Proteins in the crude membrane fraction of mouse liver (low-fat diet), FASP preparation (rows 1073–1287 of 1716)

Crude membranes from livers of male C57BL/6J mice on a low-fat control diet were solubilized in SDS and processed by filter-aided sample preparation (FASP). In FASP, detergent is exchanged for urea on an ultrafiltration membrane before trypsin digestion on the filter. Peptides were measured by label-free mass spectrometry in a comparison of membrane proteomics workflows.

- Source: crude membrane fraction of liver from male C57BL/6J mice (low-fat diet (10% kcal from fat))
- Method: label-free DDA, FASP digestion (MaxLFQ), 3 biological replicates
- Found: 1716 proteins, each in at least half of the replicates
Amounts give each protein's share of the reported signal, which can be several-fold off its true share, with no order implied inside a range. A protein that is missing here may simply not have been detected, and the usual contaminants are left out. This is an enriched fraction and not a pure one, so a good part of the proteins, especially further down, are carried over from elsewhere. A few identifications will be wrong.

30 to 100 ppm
- Abcb7 Iron-sulfur clusters transporter ABCB7, mitochondrial [Q61102] — annotated in: mitochondrion
- Abcc2 ATP-binding cassette sub-family C member 2 [Q8VI47] — annotated in: apical cell membrane
- Acacb Acetyl-CoA carboxylase 2 [E9Q4Z2] — annotated in: mitochondrion
- Acadsb Short/branched chain specific acyl-CoA dehydrogenase, mitochondrial [Q9DBL1] — annotated in: mitochondrion
- Acot12 Acetyl-coenzyme A thioesterase [Q9DBK0] — annotated in: cytoplasm and cytosol
- Acot13 Acyl-coenzyme A thioesterase 13 [Q9CQR4] — annotated in: cytoplasm and cytosol
- Acot8 Acyl-coenzyme A thioesterase 8 [P58137] — annotated in: peroxisome
- Actn1 Alpha-actinin-1 [Q7TPR4] — annotated in: cytoplasm and cytoskeleton
- Acy1 Aminoacylase-1 [Q99JW2] — annotated in: cytoplasm
- Adh4 All-trans-retinol dehydrogenase [NAD(+)] ADH4 [Q9QYY9] — annotated in: cytoplasm
- Afg3l2 Mitochondrial inner membrane m-AAA protease component AFG3L2 [Q8JZQ2] — annotated in: mitochondrion
- Aimp1 Aminoacyl tRNA synthase complex-interacting multifunctional protein 1 [P31230] — annotated in: nucleus and cytoplasm
- Alcam CD166 antigen [Q61490] — annotated in: cell membrane and cell projection
- Ambp Protein AMBP [Q07456] — annotated in: secreted and endoplasmic reticulum
- Amt Aminomethyltransferase, mitochondrial [Q8CFA2] — annotated in: mitochondrion
- Anxa11 Annexin A11 [P97384] — annotated in: cytoplasm and melanosome
- Ap2b1 AP-2 complex subunit beta [Q9DBG3] — annotated in: cell membrane and membrane
- Apoc1 Apolipoprotein C-I [P34928] — annotated in: secreted
- Apoh Beta-2-glycoprotein 1 [Q01339] — annotated in: secreted
- Arcn1 Coatomer subunit delta [Q5XJY5] — annotated in: cytoplasm and Golgi
- Arpc1b Actin-related protein 2/3 complex subunit 1B [Q9WV32] — annotated in: cytoplasm and cytoskeleton
- Atp13a1 Endoplasmic reticulum transmembrane helix translocase [Q9EPE9] — annotated in: endoplasmic reticulum
- Atp6v0d1 V-type proton ATPase subunit d 1 [P51863] — annotated in: membrane and lysosome
- Atp6v1a V-type proton ATPase catalytic subunit A [P50516] — annotated in: cytoplasm and cytosol
- Atp6v1g1 V-type proton ATPase subunit G 1 [Q9CR51] — annotated in: apical cell membrane
- Baat Bile acid-CoA:amino acid N-acyltransferase [Q91X34] — annotated in: cytoplasm and cytosol
- Bag3 BAG family molecular chaperone regulator 3 [Q9JLV1] — annotated in: nucleus and cytoplasm
- Bcl2l13 Bcl-2-like protein 13 [P59017] — annotated in: mitochondrion
- Blvra Biliverdin reductase A [Q9CY64] — annotated in: cytoplasm and cytosol
- Btf3 Transcription factor BTF3 [Q64152] — annotated in: cytoplasm and nucleus
- Bzw1 eIF5-mimic protein 2 [Q9CQC6]
- C1qbp Complement component 1 Q subcomponent-binding protein, mitochondrial [O35658] — annotated in: mitochondrion and nucleus
- Ca2 Carbonic anhydrase 2 [P00920] — annotated in: cytoplasm and cell membrane
- Cd302 CD302 antigen [Q9DCG2] — annotated in: membrane and cell projection
- Cd36 Platelet glycoprotein 4 [Q08857] — annotated in: cell membrane and apical cell membrane
- Cd38 ADP-ribosyl cyclase/cyclic ADP-ribose hydrolase 1 [P56528] — annotated in: membrane
- Cd81 CD81 antigen [P35762] — annotated in: cell membrane and basolateral cell membrane
- Cdc37 Hsp90 co-chaperone Cdc37 [Q61081] — annotated in: cytoplasm
- Cds2 Phosphatidate cytidylyltransferase 2 [Q99L43] — annotated in: endoplasmic reticulum
- Cdv3 Protein CDV3 [Q4VAA2] — annotated in: cytoplasm
- Ces2c Acylcarnitine hydrolase [Q91WG0] — annotated in: microsome and endoplasmic reticulum
- Cfh Complement factor H [P06909] — annotated in: secreted
- Cfi Complement factor I [Q61129] — annotated in: secreted and extracellular space
- Chchd4 Mitochondrial intermembrane space import and assembly protein 40 [Q8VEA4] — annotated in: mitochondrion
- Ckmt2 Creatine kinase S-type, mitochondrial [Q6P8J7] — annotated in: mitochondrion
- Clint1 Clathrin interactor 1 [Q99KN9] — annotated in: cytoplasm and perinuclear region
- Clpp ATP-dependent Clp protease proteolytic subunit, mitochondrial [O88696] — annotated in: mitochondrion
- Clptm1 Putative lipid scramblase CLPTM1 [Q8VBZ3] — annotated in: membrane
- Clta Clathrin light chain A [O08585] — annotated in: cytoplasmic vesicle membrane and membrane
- Copz1 Coatomer subunit zeta-1 [P61924] — annotated in: cytoplasm and Golgi
- Coro1c Coronin-1C [Q9WUM4] — annotated in: cell membrane and cell projection
- Cox20 Cytochrome c oxidase assembly protein COX20, mitochondrial [Q9D7J4] — annotated in: mitochondrion
- Cox7a2 Cytochrome c oxidase subunit 7A2, mitochondrial [P48771] — annotated in: mitochondrion
- Cpne3 Copine-3 [Q8BT60] — annotated in: nucleus and cytoplasm
- Cryzl2 Quinone oxidoreductase-like protein 2 [Q3UNZ8]
- Ctnnd1 Catenin delta-1 [P30999] — annotated in: cell junction and adherens junction
- Ctsc Dipeptidyl peptidase 1 [P97821] — annotated in: lysosome
- Cyp1a2 Cytochrome P450 1A2 [P00186] — annotated in: endoplasmic reticulum and microsome membrane
- Dad1 Dolichyl-diphosphooligosaccharide--protein glycosyltransferase subunit DAD1 [P61804] — annotated in: endoplasmic reticulum
- Dap3 Small ribosomal subunit protein mS29 [Q9ER88] — annotated in: mitochondrion
- Denr Density-regulated protein [Q9CQJ6] — annotated in: cytoplasm
- Dglucy D-glutamate cyclase, mitochondrial [Q8BH86] — annotated in: mitochondrion
- Dhcr7 7-dehydrocholesterol reductase [O88455] — annotated in: endoplasmic reticulum
- Dhrs7 Dehydrogenase/reductase SDR family member 7 [Q9CXR1] — annotated in: endoplasmic reticulum
- Dhx9 ATP-dependent RNA helicase A [O70133] — annotated in: nucleus and nucleoplasm
- Dnaja3 DnaJ homolog subfamily A member 3, mitochondrial [Q99M87] — annotated in: mitochondrion and cytoplasm
- Dpysl2 Dihydropyrimidinase-related protein 2 [O08553] — annotated in: cytoplasm and cytosol
- Echdc1 Ethylmalonyl-CoA decarboxylase [Q9D9V3] — annotated in: cytoplasm and cytosol
- Edf1 Endothelial differentiation-related factor 1 [Q9JMG1] — annotated in: cytoplasm and nucleus
- Eftud2 116 kDa U5 small nuclear ribonucleoprotein component [O08810] — annotated in: nucleus
- Eif2s2 Eukaryotic translation initiation factor 2 subunit 2 [Q99L45] — annotated in: cytoplasm and cytosol
- Eif3a Eukaryotic translation initiation factor 3 subunit A [P23116] — annotated in: cytoplasm and cytoskeleton
- Eif3h Eukaryotic translation initiation factor 3 subunit H [Q91WK2] — annotated in: cytoplasm
- Eif3i Eukaryotic translation initiation factor 3 subunit I [Q9QZD9] — annotated in: cytoplasm
- Eif3k Eukaryotic translation initiation factor 3 subunit K [Q9DBZ5] — annotated in: nucleus and cytoplasm
- Eif4a2 Eukaryotic initiation factor 4A-II [P10630]
- Eif4a3 Eukaryotic initiation factor 4A-III [Q91VC3] — annotated in: nucleus and cytoplasm
- Eif4b Eukaryotic translation initiation factor 4B [Q8BGD9]
- Elovl5 Very long chain fatty acid elongase 5 [Q8BHI7] — annotated in: endoplasmic reticulum and cell projection
- Emc1 ER membrane protein complex subunit 1 [Q8C7X2] — annotated in: endoplasmic reticulum
- Enpep Glutamyl aminopeptidase [P16406] — annotated in: cell membrane
- Erp29 Endoplasmic reticulum resident protein 29 [P57759] — annotated in: endoplasmic reticulum and melanosome
- Erp44 Endoplasmic reticulum resident protein 44 [Q9D1Q6] — annotated in: endoplasmic reticulum
- Ethe1 Persulfide dioxygenase ETHE1, mitochondrial [Q9DCM0] — annotated in: cytoplasm and nucleus
- F2 Prothrombin [P19221]
- Fam210b Protein FAM210B, mitochondrial [Q9D8B6] — annotated in: mitochondrion
- Fbl rRNA 2'-O-methyltransferase fibrillarin [P35550] — annotated in: nucleus and nucleolus
- Fech Ferrochelatase, mitochondrial [P22315] — annotated in: mitochondrion
- Fis1 Mitochondrial fission 1 protein [Q9CQ92] — annotated in: mitochondrion and peroxisome
- Flna Filamin-A [Q8BTM8] — annotated in: cytoplasm and cell cortex
- Flot2 Flotillin-2 [Q60634] — annotated in: cell membrane and membrane
- Fn1 Fibronectin [P11276] — annotated in: secreted and extracellular space
- G3bp1 Ras GTPase-activating protein-binding protein 1 [P97855] — annotated in: cytoplasm and cytosol
- Gamt Guanidinoacetate N-methyltransferase [O35969] — annotated in: cell projection and microvillus
- Gars1 Glycine--tRNA ligase [Q9CZD3] — annotated in: cytoplasm and mitochondrion
- Glrx5 Glutaredoxin-related protein 5, mitochondrial [Q80Y14] — annotated in: mitochondrion
- Gnai2 Guanine nucleotide-binding protein G(i) subunit alpha-2 [P08752] — annotated in: cytoplasm and cytoskeleton
- Gnai3 Guanine nucleotide-binding protein G(i) subunit alpha-3 [Q9DC51] — annotated in: cytoplasm and cell membrane
- Gpd1l Glycerol-3-phosphate dehydrogenase 1-like protein [Q3ULJ0] — annotated in: cytoplasm
- Gpt2 Alanine aminotransferase 2 [Q8BGT5]
- Gpx4 Phospholipid hydroperoxide glutathione peroxidase GPX4 [O70325] — annotated in: mitochondrion and cytoplasm
- Gss Glutathione synthetase [P51855]
- Gsto1 Glutathione S-transferase omega-1 [O09131] — annotated in: cytoplasm and cytosol
- Gyg1 Glycogenin-1 [Q9R062] — annotated in: cytoplasm and nucleus
- H1-1 Histone H1.1 [P43275] — annotated in: nucleus and chromosome
- Hars1 Histidine--tRNA ligase, cytoplasmic [Q61035] — annotated in: cytoplasm
- Hykk Hydroxylysine kinase [Q5U5V2] — annotated in: cytoplasm
- Ide Insulin-degrading enzyme [Q9JHR7] — annotated in: cytoplasm and cytosol
- Impa1 Inositol monophosphatase 1 [O55023] — annotated in: cytoplasm
- Insr Insulin receptor [P15208] — annotated in: cell membrane and recycling endosome membrane
- Isoc2a Isochorismatase domain-containing protein 2A [P85094] — annotated in: cytoplasm and nucleus
- Itih2 Inter-alpha-trypsin inhibitor heavy chain H2 [Q61703] — annotated in: secreted
- Jchain Immunoglobulin J chain [P01592] — annotated in: secreted
- Kyat1 Kynurenine--oxoglutarate transaminase 1 [Q8BTY1] — annotated in: cytoplasm and cytosol
- Lama4 Laminin subunit alpha-4 [P97927] — annotated in: secreted and extracellular space
- Lcp1 Plastin-2 [Q61233] — annotated in: cytoplasm and cytoskeleton
- Lgals3bp Galectin-3-binding protein [Q07797] — annotated in: secreted and extracellular space
- Lman2 Vesicular integral-membrane protein VIP36 [Q9DBH5] — annotated in: Golgi
- Lpgat1 Acyl-CoA:lysophosphatidylglycerol acyltransferase 1 [Q91YX5] — annotated in: endoplasmic reticulum
- Lrp1 Prolow-density lipoprotein receptor-related protein 1 [Q91ZX7] — annotated in: cell membrane and membrane
- Lsm3 U6 snRNA-associated Sm-like protein LSm3 [P62311] — annotated in: nucleus
- Mat2a S-adenosylmethionine synthase isoform type-2 [Q3THS6]
- Matr3 Matrin-3 [Q8K310] — annotated in: nucleus
- Mbl2 Mannose-binding protein C [P41317] — annotated in: secreted
- Metap1 Methionine aminopeptidase 1 [Q8BP48] — annotated in: cytoplasm
- Mia2 Melanoma inhibitory activity protein 2 [Q91ZV0] — annotated in: endoplasmic reticulum
- Mia3 Transport and Golgi organization protein 1 homolog [Q8BI84] — annotated in: endoplasmic reticulum
- Mocs1 Molybdenum cofactor biosynthesis protein 1 [Q5RKZ7]
- Mocs3 Adenylyltransferase and sulfurtransferase MOCS3 [A2BDX3] — annotated in: cytoplasm and cytosol
- Mrpl21 Large ribosomal subunit protein bL21m [Q9D1N9] — annotated in: mitochondrion
- Mrpl53 Large ribosomal subunit protein mL53 [Q9D1H8] — annotated in: mitochondrion
- Mrps2 Small ribosomal subunit protein uS2m [Q924T2] — annotated in: mitochondrion
- Mrps26 Small ribosomal subunit protein mS26 [Q80ZS3] — annotated in: mitochondrion
- Mrps27 Small ribosomal subunit protein mS27 [Q8BK72] — annotated in: cytoplasm and mitochondrion
- Mrps30 Large ribosomal subunit protein mL65 [Q9D0G0] — annotated in: mitochondrion
- Mtpn Myotrophin [P62774] — annotated in: cytoplasm and nucleus
- Mycbp c-Myc-binding protein [Q9EQS3] — annotated in: cytoplasm and nucleus
- Nap1l4 Nucleosome assembly protein 1-like 4 [Q78ZA7] — annotated in: nucleus and cytoplasm
- Nars1 Asparagine--tRNA ligase, cytoplasmic [Q8BP47] — annotated in: cytoplasm
- Ndufa3 NADH dehydrogenase [ubiquinone] 1 alpha subcomplex subunit 3 [Q9CQ91] — annotated in: mitochondrion
- Npepl1 Probable aminopeptidase NPEPL1 [Q6NSR8]
- Nudc Nuclear migration protein nudC [O35685] — annotated in: cytoplasm and cytoskeleton
- Ola1 Obg-like ATPase 1 [Q9CZ30] — annotated in: cytoplasm and nucleus
- P01864 Ig gamma-2A chain C region secreted form — annotated in: secreted
- P01878 Ig alpha chain C region
- Pabpn1 Polyadenylate-binding protein 2 [Q8CCS6] — annotated in: cytoplasm and nucleus
- Pacsin2 Protein kinase C and casein kinase substrate in neurons protein 2 [Q9WVE8] — annotated in: cytoplasm and cytoskeleton
- Paics Bifunctional phosphoribosylaminoimidazole carboxylase/phosphoribosylaminoimidazole succinocarboxamide synthetase [Q9DCL9]
- Pdia5 Protein disulfide-isomerase A5 [Q921X9] — annotated in: endoplasmic reticulum
- Pex14 Peroxisomal membrane protein PEX14 [Q9R0A0] — annotated in: peroxisome
- Pfkfb1 6-phosphofructo-2-kinase/fructose-2,6-bisphosphatase 1 [P70266]
- Pgm3 Phosphoacetylglucosamine mutase [Q9CYR6]
- Pgrmc2 Membrane-associated progesterone receptor component 2 [Q80UU9] — annotated in: membrane and nucleus
- Pitpna Phosphatidylinositol transfer protein alpha isoform [P53810] — annotated in: cytoplasm and nucleus
- Pitpnb Phosphatidylinositol transfer protein beta isoform [P53811] — annotated in: Golgi and endoplasmic reticulum
- Pitrm1 Presequence protease, mitochondrial [Q8K411] — annotated in: mitochondrion
- Ppt1 Palmitoyl-protein thioesterase 1 [O88531] — annotated in: lysosome and secreted
- Prdx3 Thioredoxin-dependent peroxide reductase, mitochondrial [P20108] — annotated in: mitochondrion and cytoplasm
- Prpf19 Pre-mRNA-processing factor 19 [Q99KP6] — annotated in: nucleus and nucleoplasm
- Prpf8 Pre-mRNA-processing-splicing factor 8 [Q99PV0] — annotated in: nucleus
- Psmd6 26S proteasome non-ATPase regulatory subunit 6 [Q99JI4]
- Ptgr2 Prostaglandin reductase 2 [Q8VDQ1] — annotated in: cytoplasm
- Ptgr3 Prostaglandin reductase-3 [Q8BGC4] — annotated in: peroxisome
- Rab21 Ras-related protein Rab-21 [P35282] — annotated in: endoplasmic reticulum and Golgi
- Raly RNA-binding protein Raly [Q64012] — annotated in: nucleus
- Rpl21 Large ribosomal subunit protein eL21 [O09167] — annotated in: cytoplasm and cytosol
- Rpl36 Large ribosomal subunit protein eL36 [P47964] — annotated in: cytoplasm and cytosol
- Rras Ras-related protein R-Ras [P10833] — annotated in: cell membrane
- Rtcb RNA-splicing ligase RtcB homolog [Q99LF4] — annotated in: nucleus and cytoplasm
- Sar1a Small COPII coat GTPase SAR1A [P36536] — annotated in: endoplasmic reticulum and Golgi
- Scrn2 Secernin-2 [Q8VCA8]
- Sec13 Protein SEC13 homolog [Q9D1M0] — annotated in: cytoplasmic vesicle and copii-coated vesicle membrane
- Sec24a Protein transport protein Sec24A [Q3U2P1] — annotated in: cytoplasmic vesicle and copii-coated vesicle membrane
- Sec61b Protein transport protein Sec61 subunit beta [Q9CQS8] — annotated in: endoplasmic reticulum
- Sepsecs O-phosphoseryl-tRNA(Sec) selenium transferase [Q6P6M7] — annotated in: cytoplasm
- Septin2 Septin-2 [P42208] — annotated in: cytoplasm and cytoskeleton
- Septin7 Septin-7 [O55131] — annotated in: cytoplasm and chromosome
- Serpina1a Alpha-1-antitrypsin 1-1 [P07758] — annotated in: secreted
- Sf3a1 Splicing factor 3A subunit 1 [Q8K4Z5] — annotated in: nucleus
- Sirt5 NAD-dependent protein deacylase sirtuin-5, mitochondrial [Q8K2C6] — annotated in: mitochondrion and cytoplasm
- Slc16a7 Monocarboxylate transporter 2 [O70451] — annotated in: cell membrane and cytoplasm
- Slc25a21 Mitochondrial 2-oxodicarboxylate carrier [Q8BZ09] — annotated in: mitochondrion
- Slc26a1 Sulfate anion transporter 1 [P58735] — annotated in: cell membrane and basolateral cell membrane
- Slc2a9 Solute carrier family 2, facilitated glucose transporter member 9 [Q3T9X0] — annotated in: basolateral cell membrane and apical cell membrane
- Slc39a14 Metal cation symporter ZIP14 [Q75N73] — annotated in: cell membrane and apical cell membrane
- Slc6a13 Sodium- and chloride-dependent GABA transporter 2 [P31649] — annotated in: cell membrane and basolateral cell membrane
- Snx5 Sorting nexin-5 [Q9D8U8] — annotated in: endosome and early endosome
- Soat2 Sterol O-acyltransferase 2 [O88908] — annotated in: endoplasmic reticulum
- Spcs3 Signal peptidase complex subunit 3 [Q6ZWQ7] — annotated in: endoplasmic reticulum
- Srpra Signal recognition particle receptor subunit alpha [Q9DBG7] — annotated in: endoplasmic reticulum
- Srsf2 Serine/arginine-rich splicing factor 2 [Q62093] — annotated in: nucleus and nucleoplasm
- St3gal5 Lactosylceramide alpha-2,3-sialyltransferase [O88829] — annotated in: Golgi
- Stard5 StAR-related lipid transfer protein 5 [Q9EPQ7]
- Stom Stomatin [P54116] — annotated in: cell membrane and cytoplasm
- Surf4 Surfeit locus protein 4 [Q64310] — annotated in: endoplasmic reticulum and Golgi
- Tfam Transcription factor A, mitochondrial [P40630] — annotated in: mitochondrion and nucleus
- Timm8b Mitochondrial import inner membrane translocase subunit Tim8 B [P62077] — annotated in: mitochondrion
- Tinagl1 Tubulointerstitial nephritis antigen-like [Q99JR5] — annotated in: secreted
- Tm7sf2 Delta(14)-sterol reductase TM7SF2 [Q71KT5] — annotated in: endoplasmic reticulum and microsome membrane
- Tmco1 Calcium load-activated calcium channel [Q921L3] — annotated in: endoplasmic reticulum and Golgi
- Tmed9 Transmembrane emp24 domain-containing protein 9 [Q99KF1] — annotated in: endoplasmic reticulum and Golgi
- Tmem109 Voltage-gated monoatomic cation channel TMEM109 [Q3UBX0] — annotated in: nucleus and endoplasmic reticulum
- Tmem30a Cell cycle control protein 50A [Q8VEK0] — annotated in: membrane and cell membrane
- Tmem33 Transmembrane protein 33 [Q9CR67] — annotated in: endoplasmic reticulum and melanosome
- Tnpo1 Transportin-1 [Q8BFY9] — annotated in: cytoplasm and nucleus
- Tpd52l2 Tumor protein D54 [Q9CYZ2]
- Trim28 Transcription intermediary factor 1-beta [Q62318] — annotated in: nucleus
- Ttc39c Tetratricopeptide repeat protein 39C [Q8VE09]
- Ubqln1 Ubiquilin-1 [Q8R317] — annotated in: nucleus and cytoplasm
- Upb1 Beta-ureidopropionase [Q8VC97] — annotated in: cytoplasm
- Vamp3 Vesicle-associated membrane protein 3 [P63024] — annotated in: early endosome membrane and recycling endosome membrane
- Vps26a Vacuolar protein sorting-associated protein 26A [P40336] — annotated in: cytoplasm and endosome membrane
- Vps29 Vacuolar protein sorting-associated protein 29 [Q9QZ88] — annotated in: cytoplasm and membrane
- Xpnpep1 Xaa-Pro aminopeptidase 1 [Q6P1B1] — annotated in: cytoplasm and cytosol
- Zmpste24 CAAX prenyl protease 1 homolog [Q80W54] — annotated in: endoplasmic reticulum and nucleus